# top3b – DNA topoisomerase, Danio rerio

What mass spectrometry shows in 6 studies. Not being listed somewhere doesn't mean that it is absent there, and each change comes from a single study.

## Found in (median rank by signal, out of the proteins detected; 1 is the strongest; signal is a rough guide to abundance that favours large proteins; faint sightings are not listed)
embryo	#2700 of 7700 (1 study)
larva	#2700 of 6000 (1 study)
liver	#3300 of 5200 (1 study)
PAC2 cells	#3800 of 6400 (1 study)
larval trunk	#4000 of 6800 (1 study)
atrium	#3600 of 5300 (1 study)